## ispG – 4-hydroxy-3-methylbut-2-en-1-yl diphosphate synthase (flavodoxin) in Helicobacter pylori

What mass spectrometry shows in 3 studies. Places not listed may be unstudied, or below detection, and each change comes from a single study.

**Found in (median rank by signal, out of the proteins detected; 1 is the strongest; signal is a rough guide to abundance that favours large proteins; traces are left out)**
* cultured cells: no. 490 of 1100 (3 studies, 310 to 740)

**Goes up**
* trypsin shaving vs no trypsin, 10 min, unfixed cells — shaving supernatant of live Helicobacter pylori strain J99 cells — 2.5x (n=4)
* trypsin shaving vs no trypsin, 20 min, unfixed cells — shaving supernatant of live Helicobacter pylori strain J99 cells — 2.7x (n=4)
* trypsin shaving vs no trypsin, 30 min, unfixed cells — shaving supernatant of live Helicobacter pylori strain J99 cells — 3x (n=4)
* trypsin shaving vs no trypsin, 10 min, PFA-fixed cells — shaving supernatant of live Helicobacter pylori strain J99 cells — 1.6x (n=4)
* trypsin shaving vs no trypsin, 30 min, PFA-fixed cells — shaving supernatant of live Helicobacter pylori strain J99 cells — 1.8x (n=4)